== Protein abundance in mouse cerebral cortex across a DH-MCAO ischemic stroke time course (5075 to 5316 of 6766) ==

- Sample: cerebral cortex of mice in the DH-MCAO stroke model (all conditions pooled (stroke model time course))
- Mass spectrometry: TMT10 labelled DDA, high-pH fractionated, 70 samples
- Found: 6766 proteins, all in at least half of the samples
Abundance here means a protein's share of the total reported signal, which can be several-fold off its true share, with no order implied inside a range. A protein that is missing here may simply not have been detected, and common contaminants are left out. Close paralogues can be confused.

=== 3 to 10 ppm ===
- Aagab
- Abcb8
- Abtb3
- Adprm
- Akap1
- Alkbh6
- Anapc7
- Ankh
- Ankrd13a
- Armc2
- Atn1
- Atp6v0a2
- Atp6v0c
- Atp8a2
- B3gat3
- Bckdk
- Bloc1s2
- Bnip3
- Bpifa2
- Brd2
- Brinp2
- Ca5b
- Cacna1a
- Card11
- Cbarp
- Ccdc51
- Cck
- Cdh6
- Cep104
- Chchd7
- Chrm4
- Ciao2b
- Cldnd1
- Clip3
- Cnot10
- Cnst
- Cntnap5a
- Cog2
- Cog5
- Cog7
- Col1a2
- Cpeb4
- Cracd
- Creg2
- Csrp2
- Ctso
- Cxadr
- Cyth4
- D17h6s53e
- Dbndd1
- Dcp1a
- Dhrs7b
- Dhx57
- Dixdc1/Rdh12
- Dmac1
- Dner
- Ecm1
- Emc3
- Ephb3
- Exosc3
- Exosc4
- Fam120b
- Fam76a
- Fam98a
- Fars2
- Fbll1
- Fcgr1
- Fcho2
- Fer
- Fez1
- Fggy
- Flywch1
- Foxred1
- Frmd4a
- Frmd8
- Frmpd4
- Fuca2
- Gabra3
- Gal3st3
- Galnt2
- Gnpnat1
- Gpc6
- Gpkow
- Grip1
- Gtf2b
- H6pd
- Hacl1
- Hikeshi
- Igfbp4
- Igfbp7
- Ildr2
- Inppl1
- IntS13
- Irgm1
- Isoc2b
- Isy1
- Jpt2
- Kcna4
- Kcna6
- Kcnc2
- Khdc4
- Klhdc4
- Klk1b16
- Krit1
- Ksr2
- Lamc1
- Lamp5
- Large2
- Lclat1
- Ldhd
- Lmbrd1
- Lrrtm2
- Lyrm9
- Man2a2
- Mbd2
- Mbnl2
- Megf9
- Mettl14
- Mettl3
- Micall1
- Mknk1
- Mllt11
- Mocs1
- Morf4l2
- Morn4
- Mpo
- Mrc1
- Mrc2
- Mrpl34
- Mrps33
- Mrs2
- Mta3
- Mup2
- Myo9a
- Nat2
- Necap2
- Nhlrc3
- Nosip
- Nt5c1a
- Ntan1
- Ntpcr
- Nup133
- Oard1
- Otud7b
- Ovca2
- Pabir1
- Parn
- Parvb
- Patj
- Pcyt1b
- Pde7b
- Pdia5
- Pdzd11
- Pecam1
- Pelp1
- Pgpep1
- Phf20l1
- Phlda3
- Phyh
- Piezo2
- Pisd
- Plekha6
- Plppr2
- Pltp
- Pogz
- Pomp
- Prelid3a
- Prpf39
- Ptprk
- Pyurf
- Q922M7, Ashwin
- Rab33b
- Rab9b
- Rad21
- Rad50
- Rasa2
- Rbm24/Rbm38
- Rdh13
- Rem2
- Retreg2
- Rims4
- Rnf213
- Rpia
- Rpp25
- Rufy2
- Runx1t1
- S1pr1
- Saa1
- Safb2
- Sdhc
- Sdk2
- Sergef
- Setdb1
- Shoc2
- Slc25a13
- Slc44a2
- Slc6a7
- Smim12
- Sntb1
- Sntb2
- Spata2l
- Spats2l
- Srsf9
- Ssbp2
- Stim2
- Stk38
- Surf2
- Susd2
- Sycp1
- Syt5
- Tbc1d23
- Tbrg4
- Tcaf2
- Tdrp
- Tenm2
- Tex2
- Thoc6
- Timm23
- Tle5
- Tmem63b
- Trem2
- Trip12
- Trip4
- Triqk
- Tsc22d4
- Tut7
- Txnrd3
- Unc119b
- Unc5c
- Unkl
- Urm1
- Vps37a
- Wapl
- Wdr24
- Wsb2
- Zc3hc1
- Zfp37
- Zhx3
- Znf354c
- Znf385a
- Znf622
- Znf830